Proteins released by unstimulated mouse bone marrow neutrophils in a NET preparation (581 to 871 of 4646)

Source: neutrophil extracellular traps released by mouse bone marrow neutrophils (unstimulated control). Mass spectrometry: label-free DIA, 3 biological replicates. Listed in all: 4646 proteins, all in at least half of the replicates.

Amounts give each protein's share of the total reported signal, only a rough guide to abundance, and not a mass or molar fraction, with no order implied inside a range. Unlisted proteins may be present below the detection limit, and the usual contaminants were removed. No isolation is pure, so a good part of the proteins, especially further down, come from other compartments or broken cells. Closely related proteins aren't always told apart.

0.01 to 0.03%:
Aacs (Acetoacetyl-CoA synthetase) [Q9D2R0]: known location: cytoplasm and cytosol; Acp1 (Low molecular weight phosphotyrosine protein phosphatase) [Q9D358]: known location: cytoplasm; Add3 (Gamma-adducin) [Q9QYB5]: known location: cytoplasm and cytoskeleton; Adk (Adenosine kinase) [P55264]: known location: nucleus and cytoplasm; Adprh (ADP-ribosylhydrolase ARH1) [P54923]; Adsl (Adenylosuccinate lyase) [P54822]; Adss2 (Adenylosuccinate synthetase isozyme 2) [P46664]: known location: cytoplasm and mitochondrion; Agl (Glycogen debranching enzyme) [F8VPN4]; Ago2 (Protein argonaute-2) [Q8CJG0]: known location: cytoplasm and p-body; Ahsa1 (Activator of 90 kDa heat shock protein ATPase homolog 1) [Q8BK64]: known location: cytoplasm and cytosol; Aif1 (Allograft inflammatory factor 1) [O70200]: known location: cytoplasm and cytoskeleton; Aip (AH receptor-interacting protein) [O08915]: known location: cytoplasm; Aldh16a1 (Aldehyde dehydrogenase family 16 member A1) [Q571I9]; Aldh3b3/Aldh3b1 (Aldehyde dehydrogenase family 3 member B3) [J3QMK6]: known location: cell membrane; Alox5ap (Arachidonate 5-lipoxygenase-activating protein) [P30355]: known location: nucleus and endoplasmic reticulum; Ampd2 (AMP deaminase 2) [Q9DBT5]; Ampd3 (AMP deaminase 3) [O08739]; Anp32b (Acidic leucine-rich nuclear phosphoprotein 32 family member B) [Q9EST5]: known location: nucleus; Ap1b1/Ap2b1 (AP-1 complex subunit beta-1) [O35643]: known location: cytoplasmic vesicle and clathrin-coated vesicle membrane; Ap1s2 (AP-1 complex subunit sigma-2) [Q9DB50]: known location: Golgi and cytoplasmic vesicle membrane; Ap2a2 (AP-2 complex subunit alpha-2) [P17427]: known location: cell membrane and membrane; Ap2b1 (AP-2 complex subunit beta) [Q9DBG3]: known location: cell membrane and membrane; Ap2m1 (AP-2 complex subunit mu) [P84091]: known location: cell membrane and membrane; Apaf1 (Apoptotic protease-activating factor 1) [O88879]: known location: cytoplasm; Apeh (Acylamino-acid-releasing enzyme) [Q8R146]: known location: cytoplasm; Apex1 (DNA repair nuclease/redox regulator APEX1) [P28352]: known location: nucleus and nucleolus; Arf5 (ADP-ribosylation factor 5) [P84084]: known location: Golgi and cytoplasm; Arhgap4 (Rho GTPase activating protein 4) [B1AUX5].
Arhgap45 (Rho GTPase-activating protein 45) [Q3TBD2]: known location: cytoplasm and cell projection; Arhgef6 (Rho guanine nucleotide exchange factor 6) [Q8K4I3]: known location: cell projection and lamellipodium; Arpc5l (Actin-related protein 2/3 complex subunit 5-like protein) [Q9D898]: known location: cytoplasm and cytoskeleton; Arsb (Arylsulfatase B) [P50429]: known location: lysosome and cell surface; Atg3 (Ubiquitin-like-conjugating enzyme ATG3) [Q9CPX6]: known location: cytoplasm; Atic (Bifunctional purine biosynthesis protein ATIC) [Q9CWJ9]: known location: cytoplasm and cytosol; Atox1 (Copper transport protein ATOX1) [O08997]; Atp5f1a (ATP synthase F(1) complex subunit alpha, mitochondrial) [Q03265]: known location: mitochondrion and cell membrane; Atp5f1b (ATP synthase F(1) complex catalytic subunit beta, mitochondrial) [P56480]: known location: mitochondrion; Blmh (Bleomycin hydrolase) [Q8R016]: known location: cytoplasm and cytoplasmic granule; Bola2 (BolA-like protein 2) [Q8BGS2]: known location: cytoplasm and nucleus; Bzw1 (eIF5-mimic protein 2) [Q9CQC6]; C5ar1 (C5a anaphylatoxin chemotactic receptor 1) [P30993]: known location: cell membrane and cytoplasmic vesicle; Cab39 (Calcium-binding protein 39) [Q06138]: known location: cytoplasm; Capns1 (Calpain small subunit 1) [O88456]: known location: cytoplasm and cell membrane; Carhsp1 (Calcium-regulated heat stable protein 1) [Q9CR86]: known location: cytoplasm and p-body; Cast (Calpastatin) [P51125]; Ccar1 (Cell division cycle and apoptosis regulator protein 1) [Q8CH18]: known location: cytoplasm and perinuclear region; Ccdc150 (Coiled-coil domain-containing protein 150) [Q8CDI7]; Ccdc88b (Coiled-coil domain-containing protein 88B) [Q4QRL3]: known location: membrane and cytoplasm; Cdc37 (Hsp90 co-chaperone Cdc37) [Q61081]: known location: cytoplasm; Cert1 (Ceramide transfer protein) [Q9EQG9]: known location: cytoplasm and Golgi; Cfp (Properdin) [P11680]: known location: secreted; Chd4 (Chromodomain-helicase-DNA-binding protein 4) [Q6PDQ2]: known location: nucleus and cytoplasm; Chmp4b (Charged multivesicular body protein 4b) [Q9D8B3]: known location: cytoplasm and cytosol; Copb1 (Coatomer subunit beta) [Q9JIF7]: known location: cytoplasm and Golgi; Cops4 (COP9 signalosome complex subunit 4) [O88544]: known location: cytoplasm and nucleus; Copz1 (Coatomer subunit zeta-1) [P61924]: known location: cytoplasm and Golgi.
Coro1c (Coronin-1C) [Q9WUM4]: known location: cell membrane and cell projection; Cpne2 (Copine-2) [P59108]: known location: cytoplasm and nucleus; Crkl (Crk-like protein) [P47941]; Cs (Citrate synthase, mitochondrial) [Q9CZU6]: known location: mitochondrion; Csk (Tyrosine-protein kinase CSK) [P41241]: known location: cytoplasm and cell membrane; Cst3 (Cystatin-C) [P21460]: known location: secreted; Cstb (Cystatin-B) [Q62426]: known location: cytoplasm; Ctps1 (CTP synthase 1) [P70698]: known location: cytoplasm and cytosol; Ctsa (Lysosomal protective protein) [P16675]: known location: lysosome; Cyth4 (Cytohesin-4) [Q80YW0]: known location: cell membrane; Dbi (Acyl-CoA-binding protein) [P31786]: known location: endoplasmic reticulum and Golgi; Dctn2 (Dynactin subunit 2) [Q99KJ8]: known location: cytoplasm and cytoskeleton; Ddb1 (DNA damage-binding protein 1) [Q3U1J4]: known location: cytoplasm and nucleus; Ddx3y/Ddx3x (ATP-dependent RNA helicase DDX3Y) [Q62095]: known location: cytoplasm and nucleus; Ddx5 (Probable ATP-dependent RNA helicase DDX5) [Q61656]: known location: nucleus and nucleolus; Ddx6 (Probable ATP-dependent RNA helicase DDX6) [P54823]: known location: cytoplasm and p-body; Dera (Deoxyribose-phosphate aldolase) [Q91YP3]: known location: cytoplasm and cytoplasmic granule; Dhx15 (ATP-dependent RNA helicase DHX15) [O35286]: known location: nucleus and nucleolus; Dnaja2 (DnaJ homolog subfamily A member 2) [Q9QYJ0]: known location: membrane; Dnase1 (Deoxyribonuclease-1) [P49183]: known location: secreted and zymogen granule; Dock2 (Dedicator of cytokinesis protein 2) [Q8C3J5]: known location: endomembrane system and cytoplasm; Dock8 (Dedicator of cytokinesis protein 8) [Q8C147]: known location: cytoplasm and cell membrane; Dpp3 (Dipeptidyl peptidase 3) [Q99KK7]: known location: cytoplasm and cytosol; Dtymk (Thymidylate kinase) [P97930]; Dync1h1 (Cytoplasmic dynein 1 heavy chain 1) [Q9JHU4]: known location: cytoplasm and cytoskeleton; Dynlrb1 (Dynein light chain roadblock-type 1) [P62627]: known location: cytoplasm and cytoskeleton; Ear2 (Eosinophil cationic protein 2) [P97425]: known location: cytoplasmic granule; Eif2a (Eukaryotic translation initiation factor 2A) [Q8BJW6].
Eif2s1 (Eukaryotic translation initiation factor 2 subunit 1) [Q6ZWX6]: known location: cytoplasm and stress granule; Eif3b (Eukaryotic translation initiation factor 3 subunit B) [Q8JZQ9]: known location: cytoplasm and stress granule; Eif3c (Eukaryotic translation initiation factor 3 subunit C) [Q8R1B4]: known location: cytoplasm; Eif3f (Eukaryotic translation initiation factor 3 subunit F) [Q9DCH4]: known location: cytoplasm; Eif3h (Eukaryotic translation initiation factor 3 subunit H) [Q91WK2]: known location: cytoplasm; Eif3k (Eukaryotic translation initiation factor 3 subunit K) [Q9DBZ5]: known location: nucleus and cytoplasm; Eif4e (Eukaryotic translation initiation factor 4E) [P63073]: known location: cytoplasm and p-body; Eif4h (Eukaryotic translation initiation factor 4H) [Q9WUK2]: known location: cytoplasm and perinuclear region; Eloc (Elongin-C) [P83940]: known location: nucleus; Eprs1 (Bifunctional glutamate/proline--tRNA ligase) [Q8CGC7]: known location: cytoplasm and cytosol; Ero1a (ERO1-like protein alpha) [Q8R180]: known location: endoplasmic reticulum and Golgi; Etf1 (Eukaryotic peptide chain release factor subunit 1) [Q8BWY3]: known location: cytoplasm; Ewsr1 (RNA-binding protein EWS) [Q61545]: known location: nucleus and cytoplasm; Fabp4 (Fatty acid-binding protein, adipocyte) [P04117]: known location: cytoplasm and nucleus; Fbl (rRNA 2'-O-methyltransferase fibrillarin) [P35550]: known location: nucleus and nucleolus; Fcer1g (High affinity immunoglobulin epsilon receptor subunit gamma) [P20491]: known location: cell membrane; Fen1 (Flap endonuclease 1) [P39749]: known location: nucleus and nucleolus; Fes (Tyrosine-protein kinase Fes/Fps) [P16879]: known location: cytoplasm and cytosol; Fkbp1a (Peptidyl-prolyl cis-trans isomerase FKBP1A) [P26883]: known location: cytoplasm and cytosol; Fkbp2 (Peptidyl-prolyl cis-trans isomerase FKBP2) [P45878]: known location: endoplasmic reticulum; Fkbp4 (Peptidyl-prolyl cis-trans isomerase FKBP4) [P30416]: known location: cytoplasm and cytosol; Flnc (Filamin-C) [Q8VHX6]: known location: cytoplasm and membrane; Fmnl1 (Formin-like protein 1) [Q9JL26]: known location: cytoplasm and cell membrane; Fubp1 (Far upstream element-binding protein 1) [Q91WJ8]: known location: nucleus; G3bp1 (Ras GTPase-activating protein-binding protein 1) [P97855]: known location: cytoplasm and cytosol; Galns (N-acetylgalactosamine-6-sulfatase) [Q571E4]: known location: lysosome; Gfus (GDP-L-fucose synthase) [P23591]; Git2 (ARF GTPase-activating protein GIT2) [Q9JLQ2].
Glo1 (Lactoylglutathione lyase) [Q9CPU0]; Glod4 (Glyoxalase domain-containing protein 4) [Q9CPV4]: known location: mitochondrion; Gmfb (Glia maturation factor beta) [Q9CQI3]; Gmip (GEM-interacting protein) [Q6PGG2]; Gmppb (Mannose-1-phosphate guanylyltransferase catalytic subunit beta) [Q8BTZ7]: known location: cytoplasm; Gnb2 (Guanine nucleotide-binding protein G(I)/G(S)/G(T) subunit beta-2) [P62880]: known location: cytoplasm and perinuclear region; Gpd1l (Glycerol-3-phosphate dehydrogenase 1-like protein) [Q3ULJ0]: known location: cytoplasm; Grk2 (Beta-adrenergic receptor kinase 1) [Q99MK8]: known location: cytoplasm and cell membrane; Grk3/Grk2 (G protein-coupled receptor kinase 3) [Q3UYH7]: known location: postsynapse and presynapse; Gspt1 (Eukaryotic peptide chain release factor GTP-binding subunit ERF3A) [Q8R050]; H2ac20/Hist2h2aa1 (Histone H2A type 2-C) [Q64523]: known location: nucleus and chromosome; H2ac21 (Histone H2A type 2-B) [Q64522]: known location: nucleus and chromosome; H2ac4/H2ac6/H2ac7/… (Histone H2A type 1-B) [C0HKE1]: known location: nucleus and chromosome; Hdac4 (Histone deacetylase 4) [Q6NZM9]: known location: nucleus and cytoplasm; Hdgf (Hepatoma-derived growth factor) [P51859]: known location: nucleus and cytoplasm; Hmgn2 (Non-histone chromosomal protein HMG-17) [P09602]: known location: nucleus and cytoplasm; Hnrnph2 (Heterogeneous nuclear ribonucleoprotein H2) [P70333]: known location: nucleus and nucleoplasm; Hnrnpul1 (Heterogeneous nuclear ribonucleoprotein U-like protein 1) [Q8VDM6]: known location: nucleus; Hp1bp3 (Heterochromatin protein 1-binding protein 3) [Q3TEA8]: known location: nucleus and chromosome; Iars1 (Isoleucine--tRNA ligase, cytoplasmic) [Q8BU30]: known location: cytoplasm and cytosol; Ifi47 (GTP-binding protein) [Q61635]; Impa2 (Inositol monophosphatase 2) [Q91UZ5]: known location: cytoplasm; Ipo5 (Importin-5) [Q8BKC5]: known location: cytoplasm and nucleus; Isyna1 (Inositol-3-phosphate synthase 1) [Q9JHU9]: known location: cytoplasm; Kars1 (Lysine--tRNA ligase) [Q99MN1]: known location: cytoplasm and cytosol; Kcnab2 (Voltage-gated potassium channel subunit beta-2) [P62482]: known location: cytoplasm and membrane; Khdrbs1 (KH domain-containing, RNA-binding, signal transduction-associated protein 1) [Q60749]: known location: nucleus and cytoplasm; Kif13b (Kinesin family member 13B) [A0A286YCV9].
Lamp2 (Lysosome-associated membrane glycoprotein 2) [P17047]: known location: lysosome and endosome membrane; Limd2 (LIM domain-containing protein 2) [Q8BGB5]: known location: cytoplasm and nucleus; Lrrfip1 (Leucine-rich repeat flightless-interacting protein 1) [Q3UZ39]: known location: nucleus and cytoplasm; Ly6c2 (Lymphocyte antigen 6C2) [P0CW03]: known location: cell membrane; Lypla2 (Acyl-protein thioesterase 2) [Q9WTL7]: known location: cytoplasm; Magoh (Protein mago nashi homolog) [P61327]: known location: nucleus and cytoplasm; Mapk14 (Mitogen-activated protein kinase 14) [P47811]: known location: cytoplasm and nucleus; Marcksl1 (MARCKS-related protein) [P28667]: known location: cytoplasm and cytoskeleton; Matr3 (Matrin-3) [Q8K310]: known location: nucleus; Mcemp1 (Mast cell-expressed membrane protein 1) [Q9D8U6]: known location: membrane; Mcm2 (DNA replication licensing factor MCM2) [P97310]: known location: nucleus and chromosome; Mcm3 (DNA replication licensing factor MCM3) [P25206]: known location: nucleus and chromosome; Mcm5 (DNA replication licensing factor MCM5) [P49718]: known location: nucleus and chromosome; Mcm6 (DNA replication licensing factor MCM6) [P97311]: known location: nucleus and chromosome; Mcm7 (DNA replication licensing factor MCM7) [Q61881]: known location: nucleus and chromosome; Mthfd1 (C-1-tetrahydrofolate synthase, cytoplasmic) [Q922D8]: known location: cytoplasm; Mtpn (Myotrophin) [P62774]: known location: cytoplasm and nucleus; Myg1 (MYG1 exonuclease) [Q9JK81]: known location: nucleus and nucleoplasm; Myl1 (Myosin light chain 1/3, skeletal muscle isoform) [P05977]; Myo9b (Unconventional myosin-IXb) [Q9QY06]: known location: cytoplasm and cell cortex; Naga (Alpha-N-acetylgalactosaminidase) [Q9QWR8]: known location: lysosome; Nampt (Nicotinamide phosphoribosyltransferase) [Q99KQ4]: known location: nucleus and cytoplasm; Nars1 (Asparagine--tRNA ligase, cytoplasmic) [Q8BP47]: known location: cytoplasm; Nckap1l (Nck-associated protein 1-like) [Q8K1X4]: known location: membrane and cytoplasm; Nedd8 (Ubiquitin-like protein NEDD8) [P29595]: known location: nucleus; Niban1 (Protein Niban 1) [Q3UW53]: known location: cytoplasm and membrane; Nmral1 (NmrA-like family domain-containing protein 1) [Q8K2T1]: known location: cytoplasm and perinuclear region; Nqo2 (Ribosyldihydronicotinamide dehydrogenase [quinone]) [Q9JI75]: known location: cytoplasm.
Nrdc (Nardilysin) [Q8BHG1]: known location: mitochondrion and cell projection; Nt5c (5'(3')-deoxyribonucleotidase, cytosolic type) [Q9JM14]: known location: cytoplasm; Nucks1 (Nuclear ubiquitous casein and cyclin-dependent kinase substrate 1) [Q80XU3]: known location: nucleus and chromosome; Ola1 (Obg-like ATPase 1) [Q9CZ30]: known location: cytoplasm and nucleus; Olfm4 (Olfactomedin-4) [Q3UZZ4]: known location: secreted and extracellular space; Oxsr1 (Serine/threonine-protein kinase OSR1) [Q6P9R2]: known location: cytoplasm; Pcna (Proliferating cell nuclear antigen) [P17918]: known location: nucleus; Pdap1 (28 kDa heat- and acid-stable phosphoprotein) [Q3UHX2]; Pdcd6 (Programmed cell death protein 6) [P12815]: known location: endoplasmic reticulum and cytoplasmic vesicle; Pde4dip (Myomegalin) [Q80YT7]: known location: cytoplasm and cytoskeleton; Pdia6 (Protein disulfide-isomerase A6) [Q922R8]: known location: endoplasmic reticulum and cell membrane; Pfas (Phosphoribosylformylglycinamidine synthase) [Q5SUR0]: known location: cytoplasm; Pfdn6 (Prefoldin subunit 6) [Q03958]; Pgm1 (Phosphoglucomutase-1) [Q9D0F9]: known location: cytoplasm; Pgm2 (Phosphopentomutase) [Q7TSV4]: known location: cytoplasm and cytosol; Plaa (Phospholipase A-2-activating protein) [P27612]: known location: nucleus and cytoplasm; Plbd2 (Putative phospholipase B-like 2) [Q3TCN2]: known location: lysosome; Pld3 (5'-3' exonuclease PLD3) [O35405]: known location: endoplasmic reticulum and lysosome; Plec (Plectin) [Q9QXS1]: known location: cytoplasm and cytoskeleton; Ppid (Peptidyl-prolyl cis-trans isomerase D) [Q9CR16]: known location: cytoplasm and nucleus; Ppp1cb (Serine/threonine-protein phosphatase PP1-beta catalytic subunit) [P62141]: known location: cytoplasm and nucleus; Ppp1r12a (Protein phosphatase 1 regulatory subunit 12A) [Q9DBR7]: known location: cytoplasm and cytoskeleton; Ppp1r7 (Protein phosphatase 1 regulatory subunit 7) [Q3UM45]: known location: nucleus; Ppp2r2a (Serine/threonine-protein phosphatase 2A 55 kDa regulatory subunit B alpha isoform) [Q6P1F6]; Ppp6c (Serine/threonine-protein phosphatase 6 catalytic subunit) [Q9CQR6]: known location: mitochondrion and cytoplasm; Prep (Prolyl endopeptidase) [Q9QUR6]: known location: cytoplasm; Prpf19 (Pre-mRNA-processing factor 19) [Q99KP6]: known location: nucleus and nucleoplasm; Psmb9 (Proteasome subunit beta type-9) [P28076]: known location: cytoplasm and nucleus.
Psmc2 (26S proteasome regulatory subunit 7) [P46471]: known location: cytoplasm; Psmc4 (26S proteasome regulatory subunit 6B) [P54775]: known location: cytoplasm and nucleus; Psmc5 (26S proteasome regulatory subunit 8) [P62196]: known location: cytoplasm and nucleus; Psmc6 (26S proteasome regulatory subunit 10B) [P62334]: known location: cytoplasm and nucleus; Psmd11 (26S proteasome non-ATPase regulatory subunit 11) [Q8BG32]; Psmd13 (26S proteasome non-ATPase regulatory subunit 13) [Q9WVJ2]; Psmd14 (26S proteasome non-ATPase regulatory subunit 14) [O35593]; Psmd2 (26S proteasome non-ATPase regulatory subunit 2) [Q8VDM4]; Psmd7 (26S proteasome non-ATPase regulatory subunit 7) [P26516]; Pstpip2 (Proline-serine-threonine phosphatase-interacting protein 2) [Q99M15]: known location: cytoplasm and membrane; Ptpn18 (Tyrosine-protein phosphatase non-receptor type 18) [Q61152]: known location: nucleus and cytoplasm; Pts (6-pyruvoyl tetrahydrobiopterin synthase) [Q9R1Z7]; Purb (Transcriptional regulator protein Pur-beta) [O35295]: known location: nucleus; Pycard (Apoptosis-associated speck-like protein containing a CARD) [Q9EPB4]: known location: cytoplasm and inflammasome; Rab14 (Ras-related protein Rab-14) [Q91V41]: known location: recycling endosome and early endosome membrane; Rab21 (Ras-related protein Rab-21) [P35282]: known location: endoplasmic reticulum and Golgi; Rab44 (Ras-related protein Rab-44) [Q8CB87]: known location: cell membrane; Rab6a (Ras-related protein Rab-6A) [P35279]: known location: Golgi and cytoplasmic vesicle; Rad23b (UV excision repair protein RAD23 homolog B) [P54728]: known location: nucleus and cytoplasm; Rad54l2 (Helicase ARIP4) [Q99NG0]: known location: nucleus; Ranbp1 (Ran-specific GTPase-activating protein) [P34022]; Rars1 (Arginine--tRNA ligase, cytoplasmic) [Q9D0I9]: known location: cytoplasm and cytosol; Rbm8a (RNA-binding protein 8A) [Q9CWZ3]: known location: nucleus and cytoplasm; Rdx (Radixin) [P26043]: known location: cell membrane and cytoplasm; Rela (Transcription factor p65) [Q04207]: known location: nucleus and cytoplasm; Rigi (Antiviral innate immune response receptor RIG-I) [Q6Q899]: known location: cytoplasm and cell projection; Rpl15 (Large ribosomal subunit protein eL15) [Q9CZM2]: known location: cytoplasm; Rpl24 (Large ribosomal subunit protein eL24) [Q8BP67]: known location: cytoplasm.
Rpl29 (Large ribosomal subunit protein eL29) [P47915]: known location: cytoplasm; Rpl32 (Large ribosomal subunit protein eL32) [P62911]: known location: cytoplasm; Rplp0 (Large ribosomal subunit protein uL10) [P14869]: known location: nucleus and cytoplasm; Rps10 (Small ribosomal subunit protein eS10) [P63325]: known location: cytoplasm and nucleus; Rps13 (Small ribosomal subunit protein uS15) [P62301]: known location: cytoplasm and nucleus; Rps15a (Small ribosomal subunit protein uS8) [P62245]: known location: cytoplasm and nucleus; Rps18 (Small ribosomal subunit protein uS13) [P62270]: known location: cytoplasm; Rps2 (Small ribosomal subunit protein uS5) [P25444]: known location: cytoplasm and nucleus; Rps6ka1 (Ribosomal protein S6 kinase alpha-1) [P18653]: known location: nucleus and cytoplasm; Rps6ka3 (Ribosomal protein S6 kinase alpha-3) [P18654]: known location: nucleus and cytoplasm; Rrm1 (Ribonucleoside-diphosphate reductase large subunit) [P07742]: known location: cytoplasm; Rtn4 (Reticulon-4) [Q99P72]: known location: endoplasmic reticulum and cell membrane; Ruvbl1 (RuvB-like 1) [P60122]: known location: nucleus and nucleoplasm; Sash3 (SAM and SH3 domain-containing protein 3) [Q8K352]; Sephs1 (Selenide, water dikinase 1) [Q8BH69]: known location: cell membrane and nucleus; Septin5 (Septin-5) [Q9Z2Q6]: known location: cytoplasm and cytoskeleton; Septin7 (Septin-7) [O55131]: known location: cytoplasm and chromosome; Septin9 (Septin-9) [Q80UG5]: known location: cytoplasm and cytoskeleton; Serbp1 (SERPINE1 mRNA-binding protein 1) [Q9CY58]: known location: cytoplasm and nucleus; Serpinb6 (Serpin B6) [Q60854]: known location: cytoplasm; Sf3b1 (Splicing factor 3B subunit 1) [Q99NB9]: known location: nucleus; Skp1 (S-phase kinase-associated protein 1) [Q9WTX5]; Slfn1 (Schlafen family member 1) [Q9Z0I7]: known location: cytoplasm and nucleus; Slpi (Antileukoproteinase) [P97430]: known location: secreted; Smc1a (Structural maintenance of chromosomes protein 1A) [Q9CU62]: known location: nucleus and chromosome; Snrpa1 (U2 small nuclear ribonucleoprotein A') [P57784]: known location: nucleus; Snrpd1 (Small nuclear ribonucleoprotein Sm D1) [P62315]: known location: cytoplasm and cytosol; Snrpg (Small nuclear ribonucleoprotein G) [P62309]: known location: cytoplasm and cytosol.
Srp9 (Signal recognition particle 9 kDa protein) [P49962]: known location: cytoplasm; Srrt (Serrate RNA effector molecule homolog) [Q99MR6]: known location: nucleus and nucleoplasm; Srsf4 (Serine/arginine-rich splicing factor 4) [Q8VE97]: known location: nucleus; St13 (Hsc70-interacting protein) [Q99L47]: known location: cytoplasm; Stfa1 (Stefin-1) [P35175]: known location: cytoplasm; Stfa2 (Stefin-2) [P35174]: known location: cytoplasm; Stk10 (Serine/threonine-protein kinase 10) [O55098]: known location: cell membrane; Stk26 (Serine/threonine-protein kinase 26) [Q99JT2]: known location: cytoplasm and Golgi; Stk4 (Serine/threonine-protein kinase 4) [Q9JI11]: known location: cytoplasm and nucleus; Stmn2 (Stathmin-2) [P55821]: known location: cytoplasm and perinuclear region; Stom (Stomatin) [P54116]: known location: cell membrane and cytoplasm; Stx7 (Syntaxin-7) [O70439]: known location: early endosome membrane; Syk (Tyrosine-protein kinase SYK) [P48025]: known location: cell membrane and cytoplasm; Tars1 (Threonine--tRNA ligase 1, cytoplasmic) [Q9D0R2]: known location: cytoplasm; Tbca (Tubulin-specific chaperone A) [P48428]: known location: cytoplasm and cytoskeleton; Tollip (Toll-interacting protein) [Q9QZ06]: known location: cytoplasm and endosome; Tom1 (Target of Myb1 membrane trafficking protein) [O88746]: known location: cytoplasm and endosome membrane; Tpm4 (Tropomyosin alpha-4 chain) [Q6IRU2]: known location: cytoplasm and cytoskeleton; Tpp2 (Tripeptidyl-peptidase 2) [Q64514]: known location: cytoplasm and nucleus; Tra2b (Transformer-2 protein homolog beta) [P62996]: known location: nucleus; Tsn (Translin) [Q62348]: known location: cytoplasm and nucleus; Tubb4b/Tubb5/Tubb2a/… (Tubulin beta-4B chain) [P68372]: known location: cytoplasm and cytoskeleton; Txnl1 (Thioredoxin-like protein 1) [Q8CDN6]: known location: cytoplasm and nucleus; U2af1 (Splicing factor U2AF 35 kDa subunit) [Q9D883]: known location: nucleus; U2af2 (Splicing factor U2AF 65 kDa subunit) [P26369]: known location: nucleus; Ube2k (Ubiquitin-conjugating enzyme E2 K) [P61087]: known location: cytoplasm; Ube2m (NEDD8-conjugating enzyme Ubc12) [P61082]; Ubl5 (Ubiquitin-like protein 5) [Q9EPV8]: known location: cytoplasm and nucleus.
Ubxn1 (UBX domain-containing protein 1) [Q922Y1]: known location: cytoplasm; Uchl3 (Ubiquitin carboxyl-terminal hydrolase isozyme L3) [Q9JKB1]: known location: cytoplasm; Ufc1 (Ubiquitin-fold modifier-conjugating enzyme 1) [Q9CR09]; Ufm1 (Ubiquitin-fold modifier 1) [P61961]: known location: nucleus and cytoplasm; Usp14 (Ubiquitin carboxyl-terminal hydrolase 14) [Q9JMA1]: known location: cytoplasm and cell membrane; Vars1 (Valine--tRNA ligase) [Q9Z1Q9]; Vps26a (Vacuolar protein sorting-associated protein 26A) [P40336]: known location: cytoplasm and endosome membrane; Vps26b (Vacuolar protein sorting-associated protein 26B) [Q8C0E2]: known location: cytoplasm and membrane; Was (Actin nucleation-promoting factor WAS) [P70315]: known location: cytoplasm and cytoskeleton; Wbp2 (WW domain-binding protein 2) [P97765]: known location: cytoplasm and nucleus; Xpo1 (Exportin-1) [Q6P5F9]: known location: cytoplasm and nucleus.